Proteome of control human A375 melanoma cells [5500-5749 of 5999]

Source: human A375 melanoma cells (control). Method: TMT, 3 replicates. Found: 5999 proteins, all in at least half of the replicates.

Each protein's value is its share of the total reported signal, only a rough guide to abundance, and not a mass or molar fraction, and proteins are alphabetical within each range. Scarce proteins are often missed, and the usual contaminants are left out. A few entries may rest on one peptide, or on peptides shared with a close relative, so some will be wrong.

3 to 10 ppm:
A0A0B4J2A0 (FGGY_N domain-containing protein); A0A140VJW8 (Testicular tissue protein Li 195); A0A140VKE3 (glutathione transferase); A0A2R8Y600 (COMM domain-containing protein); A0A384MEH9 (Epididymis secretory sperm binding protein); A0A6G9EL94 (COL4A1s); A8K313 (cDNA FLJ78249, highly similar to Homo sapiens RAD51 associated protein 1, mRNA); A8K4N2 (DNA topoisomerase); A8K8D2 (Centromere protein U); A8K8W7 (Hormone-sensitive lipase); A8QI98 (Exosome complex exonuclease RRP44); AAGAB (Alpha- and gamma-adaptin-binding protein p34); AAK1 (AP2-associated protein kinase 1); ACAD8 (Isobutyryl-CoA dehydrogenase, mitochondrial); ACP1 (acid phosphatase); ACTR5 (Actin-related protein 5); ADCY3 (adenylate cyclase); AFDN (Afadin); AGAP3 (AGAP3 protein); AKAP10 (A-kinase anchor protein 10, mitochondrial); ALG6 (Alpha-1,3-glucosyltransferase); ALKBH1 (Nucleic acid dioxygenase ALKBH1).
AP3B1 (AP-3 complex subunit beta); ARF3 (ADP-ribosylation factor 3); ARHGEF18 (Rho guanine nucleotide exchange factor 18); ARMC1 (Armadillo repeat-containing protein 1); ASAP1 (Arf-GAP with SH3 domain, ANK repeat and PH domain-containing protein 1); ASAP2 (Arf-GAP with SH3 domain, ANK repeat and PH domain-containing protein 2); ASB6 (Ankyrin repeat and SOCS box protein 6); ASL (Argininosuccinate lyase); ATG2A (Autophagy-related protein 2 homolog A); ATP5MK (ATP synthase F(0) complex subunit k, mitochondrial); B2R780 (cDNA, FLJ93320, highly similar to Homo sapiens angiopoietin-like 2 (ANGPTL2), mRNA); B2R850 (cDNA, FLJ93740, highly similar to Homo sapiens zinc finger protein 161 homolog (mouse) (ZFP161), mRNA); B2RAD8 (cDNA, FLJ94852, highly similar to Homo sapiens eukaryotic translation initiation factor 2C, 1 (EIF2C1), mRNA); B3KN09 (cDNA FLJ13173 fis, clone NT2RP3003831, highly similar to Endonuclease G-like 1); B3KND7 (cDNA FLJ14378 fis, clone HEMBA1001804, highly similar to Zinc finger protein 281); B3KQA4 (Proline-rich protein 3); B3KQT6 (cDNA PSEC0169 fis, clone PLACE1011360, highly similar to Tetraspanin-13); B3KR56 (cDNA FLJ33721 fis, clone BRAWH2016792, highly similar to Angiomotin-like protein 2); B3KRU1 (cDNA FLJ34919 fis, clone NT2RP7002779, highly similar to Leucine-rich repeat-containing protein 8D); B3KWD0 (cDNA FLJ42779 fis, clone BRAWH3005300, highly similar to Exportin-1); B3KWQ8 (cDNA FLJ43605 fis, clone SPLEN2006122, highly similar to Probable RNA-binding protein 23); B3KXC4 (cDNA FLJ45155 fis, clone BRAWH3042816).
B4DF39 (Receptor expression-enhancing protein); B4DG60 (cDNA FLJ59620, highly similar to Homo sapiens calcium binding and coiled-coil domain 1 (CALCOCO1), mRNA); B4DH07 (Presequence protease, mitochondrial); B4DI08 (cDNA FLJ60091, highly similar to Hypoxia-inducible factor 1 alpha inhibitor); B4DM27 (cDNA FLJ54637, highly similar to Homo sapiens BAT2 domain containing 1 (BAT2D1), mRNA); B4DP06 (Bifunctional purine biosynthesis protein ATIC); B4DPV7 (cysteine--tRNA ligase); B4DQE4 (cDNA FLJ51763, highly similar to Orphan nuclear receptor EAR-2); B4DQH3 (cDNA FLJ54646); B4DR58 (cDNA FLJ55354, highly similar to Intraflagellar transport 140 homolog); B4DS79 (cDNA FLJ56828, highly similar to Adapter-relatedprotein complex 1 beta-1 subunit); B4DY91 (cDNA FLJ53941, highly similar to 6-phosphofructo-2-kinase/fructose-2,6-biphosphatase 2); B4DYW1 (Diacylglycerol kinase); B4DZJ6 (cDNA FLJ54706, highly similar to Ubiquitin-associated protein 2-like); B4E0K8 (poly(A)-specific ribonuclease); B4E0L2 (cDNA FLJ56706, highly similar to Bcl-2 homologous antagonist/killer); B4E1X7 (cDNA FLJ55292, highly similar to Homo sapiens nuclear domain 10 protein (NDP52), mRNA); B4E2D8 (cDNA FLJ59655, highly similar to Protocadherin-1); B7Z1P9 (Multivesicular body subunit 12B); B7Z4T1 (cDNA FLJ55229, highly similar to Sphingosine kinase 2); B7Z5M1 (cDNA FLJ50625, highly similar to Importin beta-1 subunit); B7Z6N1 (cDNA FLJ54385, highly similar to ETS domain-containing transcription factor ERF).
B7Z992 (Gelsolin); BCL2L1 (Bcl-2-like protein 1); BCOR (BCL-6 corepressor); BIRC5 (Baculoviral IAP repeat-containing protein 5); BLOC1S6 (Biogenesis of lysosome-related organelles complex 1 subunit 6); BLTP3B (Bridge-like lipid transfer protein family member 3B); BRAP (BRCA1-associated protein); BRMS1L (Breast cancer metastasis-suppressor 1-like protein); C1orf21 (Uncharacterized protein C1orf21); C2CD5 (C2 domain-containing protein 5); C6orf139 (Centromere protein Q); CBFB (Core-binding factor subunit beta); CCDC132 (CCDC132 protein); CCDC59 (Thyroid transcription factor 1-associated protein 26); CCND1 (CCND1 protein); CCNYL1 (Cyclin-Y-like protein 1); CENPH (Centromere protein H); CENPV (Centromere protein V); CFAP36 (Cilia- and flagella-associated protein 36); CIP29 (CIP29 protein); CKAP2 (Cytoskeleton associated protein 2); CKS2 (Cyclin-dependent kinases regulatory subunit 2).
CMTM6 (CKLF-like MARVEL transmembrane domain-containing protein 6); CNNM4 (Metal transporter CNNM4); COPZ2 (Coatomer subunit zeta); COQ10A (Coenzyme Q-binding protein COQ10 homolog A, mitochondrial); COQ5 (2-methoxy-6-polyprenyl-1,4-benzoquinol methylase, mitochondrial); CREG1 (Protein CREG1); CRELD1 (protein disulfide-isomerase); CRMP1 (Collapsin response mediator protein 1 isoform B); CTU1 (Cytoplasmic tRNA 2-thiolation protein 1); CWC25 (Pre-mRNA-splicing factor CWC25 homolog); CYLD (Ubiquitin carboxyl-terminal hydrolase CYLD); D2HGDH (D-2-hydroxyglutarate dehydrogenase, mitochondrial); DCAF10 (DDB1- and CUL4-associated factor 10); DERL2 (Derlin-2); DKFZp313A0825 (Uncharacterized protein DKFZp313A0825); DKFZp451F1115 (Rho GTPase-activating protein 32); DKFZp686A1765 (Tumor protein D52-like 2, isoform CRA_f); DLG5 (Disks large homolog 5); DMXL1 (DmX-like protein 1); DNAJC21 (DnaJ homolog subfamily C member 21); DOCK4 (DOCK4 protein); DSP (Desmoplakin).
E9PLN8 (VKc domain-containing protein); EIF4EBP2 (eIF4EBP2 protein); EPHB2 (receptor protein-tyrosine kinase); EPPK1 (Epiplakin); F11R (Junctional adhesion molecule A); FAM120B (Constitutive coactivator of peroxisome proliferator-activated receptor gamma); FAM219A (Protein FAM219A); FASTKD1 (FAST kinase domain-containing protein 1, mitochondrial); FBXO2 (F-box only protein 2); FBXO21 (F-box protein 21, isoform CRA_c); FBXO27 (F-box only protein 27); FEZ2 (Fasciculation and elongation protein zeta 2 (Zygin II), isoform CRA_d); FLJ22028 (Pyr_redox_2 domain-containing protein); FMNL2 (Formin-like protein 2); GMEB2 (Glucocorticoid modulatory element binding protein 2, isoform CRA_a); GNG4 (Guanine nucleotide-binding protein subunit gamma); GNPTG (N-acetylglucosamine-1-phosphotransferase subunit gamma); GRAMD2B (GRAM domain-containing protein 2B); GSN (Gelsolin); GSTM1 (Glutathione S-transferase mu 1 isoform C); H7C417 (Mitochondrial fission process protein 1); hfzo1 (Mitochondrial transmembrane GTPase Fzo-1).
HLA-DPB1 (HLA class II histocompatibility antigen, DP beta 1 chain); HNRPA3 (Heterogeneous nuclear ribonucleoprotein A3, isoform CRA_a); HSPE1 (10 kDa heat shock protein, mitochondrial); HTD2 (Hydroxyacyl-thioester dehydratase type 2, mitochondrial); HYI (Putative hydroxypyruvate isomerase); IFT22 (Intraflagellar transport protein 22 homolog); INPP4A (Inositol polyphosphate-4-phosphatase type I A); INTS15 (Integrator complex subunit 15); IPO13 (Importin-13); IQSEC2 (IQ motif and SEC7 domain-containing protein 2); IRAK4 (Interleukin-1 receptor-associated kinase 4); ITGB1BP1 (Integrin beta-1-binding protein 1); JMJD1C (JMJD1C protein); KCMF1 (E3 ubiquitin-protein ligase KCMF1); KDM4D (Lysine-specific demethylase 4D); KYAT3 (Kynurenine--oxoglutarate transaminase 3); LIN37 (Protein lin-37 homolog); LNX2 (Ligand of Numb protein X 2); LYN (Tyrosine-protein kinase Lyn); MAPK9 (Stress-activated protein kinase JNK); MASTL (Serine/threonine-protein kinase greatwall); MB21D2 (Nucleotidyltransferase MB21D2).
MCRIP1 (Mapk-regulated corepressor-interacting protein 1); MFSD5 (Molybdate-anion transporter); MGC3121 (Tantalus domain-containing protein); MLLT10 (Protein AF-10); MMS22L (Protein MMS22-like); MPC2 (Mitochondrial pyruvate carrier); MRPS18C (Small ribosomal subunit protein bS18m); MTF2 (Metal response element binding transcription factor 2, isoform CRA_c); MYO15B (Unconventional myosin-XVB); NAB1 (NGFI-A binding protein 1 (EGR1 binding protein 1), isoform CRA_b); NAF1 (H/ACA ribonucleoprotein complex non-core subunit NAF1); NCOR2 (Nuclear receptor corepressor 2); NEK9 (Serine/threonine-protein kinase Nek9); NFKBIE (Nuclear factor of kappa light polypeptide gene enhancer in B-cells inhibitor, epsilon, isoform CRA_a); NFYA (Nuclear transcription factor Y subunit alpha); NOS1AP (Carboxyl-terminal PDZ ligand of neuronal nitric oxide synthase protein); OPA3 (Optic atrophy 3 protein); PANK2 (Pantothenate kinase 2, mitochondrial); PAPOLG (polynucleotide adenylyltransferase); PARL (Presenilins-associated rhomboid-like protein, mitochondrial); PARS2 (Probable proline--tRNA ligase, mitochondrial); PC326 (PC326 protein).
PCDHGC3 (Protocadherin gamma-C3); PCGF5 (Polycomb group RING finger protein 5); PDLIM3 (PDZ and LIM domain protein 3); PDSS1 (All trans-polyprenyl-diphosphate synthase PDSS1); PHF19 (PHD finger protein 19); PHKG2 (phosphorylase kinase); PIGH (Phosphatidylinositol N-acetylglucosaminyltransferase subunit H); PIK3CD (Phosphatidylinositol 4,5-bisphosphate 3-kinase catalytic subunit delta isoform); POLR3K (DNA-directed RNA polymerase III subunit RPC10); PPCDC (Phosphopantothenoylcysteine decarboxylase); PPP1R35 (Protein phosphatase 1 regulatory subunit 35); PPP1R3D (Protein phosphatase 1 regulatory subunit); Q59EM2 (RAS protein activator like 2); Q6QHF3 (WD repeat-containing protein 92); Q6ZN96 (cDNA FLJ16308 fis, clone PUAEN2006335); Q6ZT73 (cDNA FLJ44903 fis, clone BRAMY3005184, highly similar to Mus musculus ankyrin 3, epithelial (Ank3)); Q9BT15 (CO9A3 protein); Q9NZY4 (HSPC051); RAB27B (Ras-related protein Rab-27B); RAB6B (Ras-related protein Rab-6B); RAPGEF2 (Rap guanine nucleotide exchange factor 2); RASGRP3 (Ras guanyl-releasing protein 3).
RBCK1 (RanBP-type and C3HC4-type zinc finger-containing protein 1); REEP2 (Receptor expression-enhancing protein 2); RIOK3 (Serine/threonine-protein kinase RIO3); RMND1 (Required for meiotic nuclear division protein 1 homolog); RNF126 (RING-type E3 ubiquitin transferase); RPLP0P6 (Putative ribosomal protein uL10-like); SDCCAG8 (Serologically defined colon cancer antigen 8); SERINC1 (Serine incorporator 1); SFT2D3 (Vesicle transport protein SFT2C); SHB (SH2 domain-containing adapter protein B); SIGMAR1 (Sigma non-opioid intracellular receptor 1); SIN3B (Paired amphipathic helix protein Sin3b); SKA1 (SKA complex subunit 1); SLC25A26 (S-adenosylmethionine mitochondrial carrier protein); SLC35B1 (Solute carrier family 35 member B1); SLC35F2 (Solute carrier family 35 member F2); SLC7A11 (Cystine/glutamate transporter); SLC9A1 (Sodium/hydrogen exchanger 1); SMPD1 (sphingomyelin phosphodiesterase); SNAP29 (Synaptosomal-associated protein 29); SNUPN (Snurportin-1); SNX24 (Sorting nexin-24).
STAT2 (Signal transducer and activator of transcription); SUMO3 (Small ubiquitin-related modifier 3); SYNRG (Synergin gamma); TADA1 (Transcriptional adapter 1); TBC1D10A (TBC1 domain family member 10A); TEFM (Transcription elongation factor, mitochondrial); TFAP4 (Transcription factor AP-4); THAP11 (THAP domain containing 11); TNFAIP3 (ubiquitinyl hydrolase 1); TOMM40L (Mitochondrial import receptor subunit TOM40B); TOMM7 (Mitochondrial import receptor subunit TOM7 homolog); TRIM16 (Tripartite motif-containing protein 16); TRIM36 (E3 ubiquitin-protein ligase TRIM36); TRIP4 (Activating signal cointegrator 1); TRMT13 (tRNA:m(4)X modification enzyme TRM13 homolog); TSPAN3 (Tetraspanin-3); TTC39B (Chromosome 9 open reading frame 52, isoform CRA_c); U3KQP1 (Asparagine synthetase domain-containing protein 1); UBTD1 (Ubiquitin domain-containing protein 1); UQCC3 (Ubiquinol-cytochrome-c reductase complex assembly factor 3); UROS (uroporphyrinogen-III synthase); USP46 (Ubiquitin carboxyl-terminal hydrolase 46).
WDR24 (GATOR complex protein WDR24); YAF2 (YY1-associated factor 2); YTHDC2 (RNA helicase); ZA20D2 (Zinc finger, A20 domain containing 2, isoform CRA_a); ZHX2 (Zinc fingers and homeoboxes protein 2); ZMYND11 (Zinc finger MYND domain-containing protein 11); ZNF385 (Zinc finger protein 385, isoform CRA_b); ZNF787 (Zinc finger protein 787).